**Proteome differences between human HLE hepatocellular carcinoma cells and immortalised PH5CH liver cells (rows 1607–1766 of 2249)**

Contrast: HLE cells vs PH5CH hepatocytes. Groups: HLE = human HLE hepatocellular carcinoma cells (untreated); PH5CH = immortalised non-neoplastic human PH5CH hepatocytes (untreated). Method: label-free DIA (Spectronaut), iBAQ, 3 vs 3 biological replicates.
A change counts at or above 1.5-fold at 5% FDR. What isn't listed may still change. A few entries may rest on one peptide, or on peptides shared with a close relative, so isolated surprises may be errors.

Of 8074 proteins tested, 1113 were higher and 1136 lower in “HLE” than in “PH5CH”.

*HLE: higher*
- UFL1 – E3 UFM1-protein ligase 1 [O94874] | 1.9×, 3/3 agree
- RPP40 – Ribonuclease P protein subunit p40 [O75818] | 1.9×, 3/3 agree
- CEP250 – Centrosome-associated protein CEP250 [Q9BV73] | 1.9×, 3/3 agree
- QPCTL – Glutaminyl-peptide cyclotransferase-like protein [Q9NXS2] | 1.9×, 3/3 agree
- FKBP10 – Peptidyl-prolyl cis-trans isomerase FKBP10 [Q96AY3] | 1.9×, 3/3 agree
- SKIC2 – Superkiller complex protein 2 [Q15477] | 1.9×, 3/3 agree
- LGALS3BP – Galectin-3-binding protein [Q08380] | 1.9×, 3/3 agree
- ERCC1 – DNA excision repair protein ERCC-1 [P07992] | 1.9×, 3/3 agree
- RPAP2 – Putative RNA polymerase II subunit B1 CTD phosphatase RPAP2 [Q8IXW5] | 1.9×, 3/3 agree
- DDX10 – Probable ATP-dependent RNA helicase DDX10 [Q13206] | 1.9×, 3/3 agree
- RAB11FIP4 – Rab11 family-interacting protein 4 [Q86YS3] | 1.9×, 3/3 agree
- KIF1B – Kinesin-like protein KIF1B [O60333] | 1.9×, 3/3 agree
- MAK16 – Protein MAK16 homolog [Q9BXY0] | 1.9×, 3/3 agree
- KLHL11 – Kelch-like protein 11 [Q9NVR0] | 1.9×, 3/3 agree
- CEP192 – Centrosomal protein of 192 kDa [Q8TEP8] | 1.9×, 3/3 agree
- RPAP3 – RNA polymerase II-associated protein 3 [Q9H6T3] | 1.9×, 3/3 agree
- C19orf47 – Uncharacterized protein C19orf47 [Q8N9M1] | 1.9×, 3/3 agree
- PEPD – Xaa-Pro dipeptidase [P12955] | 1.9×, 3/3 agree
- PSAT1 – Phosphoserine aminotransferase [Q9Y617] | 1.9×, 3/3 agree
- AARS1 – Alanine--tRNA ligase, cytoplasmic [P49588] | 1.9×, 3/3 agree
- FARSB – Phenylalanine--tRNA ligase beta subunit [Q9NSD9] | 1.9×, 3/3 agree
- TMEM50A – Transmembrane protein 50A [O95807] | 1.9×, 3/3 agree
- YWHAQ – 14-3-3 protein theta [P27348] | 1.9×, 3/3 agree
- NPM1 – Nucleophosmin [P06748] | 1.9×, 3/3 agree
- RNF114 – E3 ubiquitin-protein ligase RNF114 [Q9Y508] | 1.9×, 3/3 agree
- LRRC40 – Leucine-rich repeat-containing protein 40 [Q9H9A6] | 1.9×, 3/3 agree
- SLC25A22 – Mitochondrial glutamate carrier 1 [Q9H936] | 1.9×, 3/3 agree
- SURF2 – Surfeit locus protein 2 [Q15527] | 1.9×, 3/3 agree
- RAD51AP1 – RAD51-associated protein 1 [Q96B01] | 1.9×, 3/3 agree
- APEH – Acylamino-acid-releasing enzyme [P13798] | 1.9×, 3/3 agree
- PDIA6 – Protein disulfide-isomerase A6 [Q15084] | 1.9×, 3/3 agree
- POLD3 – DNA polymerase delta subunit 3 [Q15054] | 1.9×, 3/3 agree
- PWP1 – Periodic tryptophan protein 1 homolog [Q13610] | 1.9×, 3/3 agree
- TTK – Dual specificity protein kinase TTK [P33981] | 1.9×, 3/3 agree
- NAA40 – N-alpha-acetyltransferase 40 [Q86UY6] | 1.9×, 3/3 agree
- HMGCL – Hydroxymethylglutaryl-CoA lyase, mitochondrial [P35914] | 1.9×, 3/3 agree
- KPNA5 – Importin subunit alpha-6 [O15131] | 1.9×, 3/3 agree
- AATF – Protein AATF [Q9NY61] | 1.9×, 3/3 agree
- CASP3 – Caspase-3 [P42574] | 1.9×, 3/3 agree
- EEF1A1 – Elongation factor 1-alpha 1 [P68104] | 1.8×, 3/3 agree
- USP13 – Ubiquitin carboxyl-terminal hydrolase 13 [Q92995] | 1.8×, 3/3 agree
- PGM3 – Phosphoacetylglucosamine mutase [O95394] | 1.8×, 3/3 agree
- SMARCC2 – SWI/SNF complex subunit SMARCC2 [Q8TAQ2] | 1.8×, 3/3 agree
- PAFAH1B2 – Platelet-activating factor acetylhydrolase IB subunit alpha2 [P68402] | 1.8×, 3/3 agree
- DNAAF10 – Dynein axonemal assembly factor 10 [Q96MX6] | 1.8×, 3/3 agree
- LLGL1 – Lethal(2) giant larvae protein homolog 1 [Q15334] | 1.8×, 3/3 agree
- SMARCB1 – SWI/SNF-related matrix-associated actin-dependent regulator of chromatin subfamily B member 1 [Q12824] | 1.8×, 3/3 agree
- PANK2 – Pantothenate kinase 2, mitochondrial [Q9BZ23] | 1.8×, 3/3 agree
- USP47 – Ubiquitin carboxyl-terminal hydrolase 47 [Q96K76] | 1.8×, 3/3 agree
- LYRM2 – LYR motif-containing protein 2 [Q9NU23] | 1.8×, 3/3 agree
- RINT1 – RAD50-interacting protein 1 [Q6NUQ1] | 1.8×, 3/3 agree
- ARL6IP5 – PRA1 family protein 3 [O75915] | 1.8×, 3/3 agree
- CAPN2 – Calpain-2 catalytic subunit [P17655] | 1.8×, 3/3 agree
- VPS26B – Vacuolar protein sorting-associated protein 26B [Q4G0F5] | 1.8×, 3/3 agree
- XIAP – E3 ubiquitin-protein ligase XIAP [P98170] | 1.8×, 3/3 agree
- SMG9 – Nonsense-mediated mRNA decay factor SMG9 [Q9H0W8] | 1.8×, 3/3 agree
- HS1BP3 – HCLS1-binding protein 3 [Q53T59] | 1.8×, 3/3 agree
- GPATCH1 – G patch domain-containing protein 1 [Q9BRR8] | 1.8×, 3/3 agree
- RAB33B – Ras-related protein Rab-33B [Q9H082] | 1.8×, 3/3 agree
- RWDD4 – RWD domain-containing protein 4 [Q6NW29] | 1.8×, 3/3 agree
- ORMDL2 – ORM1-like protein 2 [Q53FV1] | 1.8×, 3/3 agree
- RTN4 – Reticulon-4 [Q9NQC3] | 1.8×, 3/3 agree
- MPHOSPH10 – U3 small nucleolar ribonucleoprotein protein MPP10 [O00566] | 1.8×, 3/3 agree
- VBP1 – Prefoldin subunit 3 [P61758] | 1.8×, 3/3 agree
- CDC123 – Translation initiation factor eIF2 assembly protein [O75794] | 1.8×, 3/3 agree
- SRGAP1 – SLIT-ROBO Rho GTPase-activating protein 1 [Q7Z6B7] | 1.8×, 3/3 agree
- AJUBA – LIM domain-containing protein ajuba [Q96IF1] | 1.8×, 3/3 agree
- UIMC1 – BRCA1-A complex subunit RAP80 [Q96RL1] | 1.8×, 3/3 agree
- RNH1 – Ribonuclease inhibitor [P13489] | 1.8×, 3/3 agree
- WDR43 – WD repeat-containing protein 43 [Q15061] | 1.8×, 3/3 agree
- CTDP1 – RNA polymerase II subunit A C-terminal domain phosphatase [Q9Y5B0] | 1.8×, 3/3 agree
- PREPL – Prolyl endopeptidase-like [Q4J6C6] | 1.8×, 3/3 agree
- TRIP10 – Cdc42-interacting protein 4 [Q15642] | 1.8×, 3/3 agree
- TBC1D20 – TBC1 domain family member 20 [Q96BZ9] | 1.8×, 3/3 agree
- PTRH2 – Peptidyl-tRNA hydrolase 2, mitochondrial [Q9Y3E5] | 1.8×, 3/3 agree
- POLR3G – DNA-directed RNA polymerase III subunit RPC7 [O15318] | 1.8×, 3/3 agree
- TRAPPC12 – Trafficking protein particle complex subunit 12 [Q8WVT3] | 1.8×, 3/3 agree
- MAT1A – S-adenosylmethionine synthase isoform type-1 [Q00266] | 1.8×, 3/3 agree
- DIP2B – Disco-interacting protein 2 homolog B [Q9P265] | 1.8×, 3/3 agree
- GNAI3 – Guanine nucleotide-binding protein G(i) subunit alpha-3 [P08754] | 1.8×, 3/3 agree

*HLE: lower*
- POM121C – Nuclear envelope pore membrane protein POM 121C [A8CG34] | 1.9×, 3/3 agree
- SAP130 – Histone deacetylase complex subunit SAP130 [Q9H0E3] | 1.9×, 3/3 agree
- GRSF1 – G-rich sequence factor 1 [Q12849] | 1.9×, 3/3 agree
- SPINDOC – Spindlin interactor and repressor of chromatin-binding protein [Q9BUA3] | 1.8×, 3/3 agree
- PITPNA – Phosphatidylinositol transfer protein alpha isoform [Q00169] | 1.8×, 3/3 agree
- SELENOH – Selenoprotein H [Q8IZQ5] | 1.8×, 3/3 agree
- UBE3C – Ubiquitin-protein ligase E3C [Q15386] | 1.8×, 3/3 agree
- USP14 – Ubiquitin carboxyl-terminal hydrolase 14 [P54578] | 1.8×, 3/3 agree
- ATXN1L – Ataxin-1-like [P0C7T5] | 1.8×, 3/3 agree
- CUX1 – Protein CASP [Q13948] | 1.8×, 3/3 agree
- TMEM223 – Transmembrane protein 223 [A0PJW6] | 1.8×, 3/3 agree
- SND1 – Staphylococcal nuclease domain-containing protein 1 [Q7KZF4] | 1.8×, 3/3 agree
- POU2F1 – POU domain, class 2, transcription factor 1 [P14859] | 1.8×, 3/3 agree
- KRT19 – Keratin, type I cytoskeletal 19 [P08727] | 1.8×, 3/3 agree
- PAK2 – Serine/threonine-protein kinase PAK 2 [Q13177] | 1.8×, 3/3 agree
- GAPVD1 – GTPase-activating protein and VPS9 domain-containing protein 1 [Q14C86] | 1.8×, 3/3 agree
- SPTAN1 – Spectrin alpha chain, non-erythrocytic 1 [Q13813] | 1.8×, 3/3 agree
- TOR1A – Torsin-1A [O14656] | 1.8×, 3/3 agree
- HDAC7 – Histone deacetylase 7 [Q8WUI4] | 1.8×, 3/3 agree
- WDR91 – WD repeat-containing protein 91 [A4D1P6] | 1.8×, 3/3 agree
- CYP51A1 – Lanosterol 14-alpha demethylase [Q16850] | 1.8×, 3/3 agree
- TAMM41 – Phosphatidate cytidylyltransferase, mitochondrial [Q96BW9] | 1.8×, 3/3 agree
- MELK – Maternal embryonic leucine zipper kinase [Q14680] | 1.8×, 3/3 agree
- PMS2P11 – Putative postmeiotic segregation increased 2-like protein 11 [Q13670] | 1.8×, 3/3 agree
- CARM1 – Histone-arginine methyltransferase CARM1 [Q86X55] | 1.8×, 3/3 agree
- TBC1D23 – TBC1 domain family member 23 [Q9NUY8] | 1.8×, 3/3 agree
- GNA12 – Guanine nucleotide-binding protein subunit alpha-12 [Q03113] | 1.8×, 3/3 agree
- OTUD6B – Deubiquitinase OTUD6B [Q8N6M0] | 1.8×, 3/3 agree
- CEP170 – Centrosomal protein of 170 kDa [Q5SW79] | 1.8×, 3/3 agree
- MED14 – Mediator of RNA polymerase II transcription subunit 14 [O60244] | 1.8×, 3/3 agree
- C19orf53 – Leydig cell tumor 10 kDa protein homolog [Q9UNZ5] | 1.8×, 3/3 agree
- PLK1 – Serine/threonine-protein kinase PLK1 [P53350] | 1.8×, 3/3 agree
- KIF14 – Kinesin-like protein KIF14 [Q15058] | 1.8×, 3/3 agree
- STAU2 – Double-stranded RNA-binding protein Staufen homolog 2 [Q9NUL3] | 1.8×, 3/3 agree
- USP8 – Ubiquitin carboxyl-terminal hydrolase 8 [P40818] | 1.8×, 3/3 agree
- IGF2R – Cation-independent mannose-6-phosphate receptor [P11717] | 1.8×, 3/3 agree
- HAUS2 – HAUS augmin-like complex subunit 2 [Q9NVX0] | 1.8×, 3/3 agree
- ARHGEF35 – Rho guanine nucleotide exchange factor 35 [A5YM69] | 1.8×, 3/3 agree
- ACAP2 – Arf-GAP with coiled-coil, ANK repeat and PH domain-containing protein 2 [Q15057] | 1.8×, 3/3 agree
- RPIA – Ribose-5-phosphate isomerase [P49247] | 1.8×, 3/3 agree
- TARS1 – Threonine--tRNA ligase 1, cytoplasmic [P26639] | 1.8×, 3/3 agree
- CHERP – Calcium homeostasis endoplasmic reticulum protein [Q8IWX8] | 1.8×, 3/3 agree
- TBC1D24 – TBC1 domain family member 24 [Q9ULP9] | 1.8×, 3/3 agree
- MAD1L1 – Mitotic spindle assembly checkpoint protein MAD1 [Q9Y6D9] | 1.8×, 3/3 agree
- CDCA5 – Sororin [Q96FF9] | 1.8×, 3/3 agree
- CDC42EP1 – Cdc42 effector protein 1 [Q00587] | 1.8×, 3/3 agree
- SCNM1 – Sodium channel modifier 1 [Q9BWG6] | 1.8×, 3/3 agree
- RAB3GAP2 – Rab3 GTPase-activating protein non-catalytic subunit [Q9H2M9] | 1.8×, 3/3 agree
- ELL – RNA polymerase II elongation factor ELL [P55199] | 1.8×, 3/3 agree
- WDR81 – WD repeat-containing protein 81 [Q562E7] | 1.8×, 3/3 agree
- ATG4B – Cysteine protease ATG4B [Q9Y4P1] | 1.8×, 3/3 agree
- MDC1 – Mediator of DNA damage checkpoint protein 1 [Q14676] | 1.8×, 3/3 agree
- ABCF3 – ATP-binding cassette sub-family F member 3 [Q9NUQ8] | 1.8×, 3/3 agree
- AHCTF1 – Protein ELYS [Q8WYP5] | 1.8×, 3/3 agree
- PTPA – Serine/threonine-protein phosphatase 2A activator [Q15257] | 1.8×, 3/3 agree
- IRGQ – Immunity-related GTPase family Q protein [Q8WZA9] | 1.8×, 3/3 agree
- RABEP2 – Rab GTPase-binding effector protein 2 [Q9H5N1] | 1.8×, 3/3 agree
- WAC – WW domain-containing adapter protein with coiled-coil [Q9BTA9] | 1.8×, 3/3 agree
- TOR1B – Torsin-1B [O14657] | 1.8×, 3/3 agree
- BZW2 – eIF5-mimic protein 1 [Q9Y6E2] | 1.8×, 3/3 agree
- P4HA2 – Prolyl 4-hydroxylase subunit alpha-2 [O15460] | 1.8×, 3/3 agree
- RAVER1 – Ribonucleoprotein PTB-binding 1 [Q8IY67] | 1.8×, 3/3 agree
- HNRNPD – Heterogeneous nuclear ribonucleoprotein D0 [Q14103] | 1.8×, 3/3 agree
- REEP4 – Receptor expression-enhancing protein 4 [Q9H6H4] | 1.8×, 3/3 agree
- NANS – N-acetylneuraminate-9-phosphate synthase [Q9NR45] | 1.8×, 3/3 agree
- CPD – Carboxypeptidase D [O75976] | 1.8×, 3/3 agree
- RB1CC1 – RB1-inducible coiled-coil protein 1 [Q8TDY2] | 1.8×, 3/3 agree
- ZNF148 – Zinc finger protein 148 [Q9UQR1] | 1.8×, 3/3 agree
- DNAJB12 – DnaJ homolog subfamily B member 12 [Q9NXW2] | 1.8×, 3/3 agree
- RIPOR1 – Rho family-interacting cell polarization regulator 1 [Q6ZS17] | 1.8×, 3/3 agree
- ELAVL1 – ELAV-like protein 1 [Q15717] | 1.8×, 3/3 agree
- KLC2 – Kinesin light chain 2 [Q9H0B6] | 1.8×, 3/3 agree
- CASP2 – Caspase-2 [P42575] | 1.8×, 3/3 agree
- PUF60 – Poly(U)-binding-splicing factor PUF60 [Q9UHX1] | 1.8×, 3/3 agree
- CCN2 – CCN family member 2 [P29279] | 1.8×, 3/3 agree
- FIGNL1 – Fidgetin-like protein 1 [Q6PIW4] | 1.8×, 3/3 agree
- ADAM10 – Disintegrin and metalloproteinase domain-containing protein 10 [O14672] | 1.8×, 3/3 agree
- MAFF – Transcription factor MafF [Q9ULX9] | 1.8×, 3/3 agree
- DLG1 – Disks large homolog 1 [Q12959] | 1.8×, 3/3 agree
- RRP15 – RRP15-like protein [Q9Y3B9] | 1.8×, 3/3 agree